iaaA Isoaspartyl peptidase in Escherichia coli

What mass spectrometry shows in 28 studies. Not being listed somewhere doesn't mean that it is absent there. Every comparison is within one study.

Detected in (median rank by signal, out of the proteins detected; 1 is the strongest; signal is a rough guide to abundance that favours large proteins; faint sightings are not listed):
• cultured cells; #1100 of 2100 (24 studies, middle half 820 to 1400)
• biofilm; #1700 of 2400 (1 study)

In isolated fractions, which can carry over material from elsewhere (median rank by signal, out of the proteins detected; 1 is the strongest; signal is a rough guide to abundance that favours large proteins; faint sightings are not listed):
• cultured cells, insoluble fraction; #450 of 2200 (1 study)
• cultured cells, soluble fraction; #620 of 2100 (1 study)

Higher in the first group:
• early stationary phase vs exponential phase — Escherichia coli K-12 DH5α cells grown in M9LB medium — 1.3x (n=3)
• hfq deletion vs wild type — Escherichia coli K-12 MG1655 cells grown in Gutnick minimal medium and nitrogen-starved for 24 h — 1.3x (n=3)

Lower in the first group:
• 90 min outgrowth vs stationary phase (0 min) — Escherichia coli K-12 cells growing in LB — quantified only in 0 min (n=2)
• exponential phase vs lag phase — Escherichia coli K-12 DH5α cells grown in M9LB medium — 1.3x (n=3)
• sdsR deletion vs wild type — Escherichia coli K-12 MG1655 cells grown in Gutnick minimal medium and nitrogen-starved for 24 h — 1.5x (n=3)
• corramycin (0.125x MIC) vs DMSO — Escherichia coli ATCC 25922 cells grown in LB to early stationary phase — 2.2x (n=4)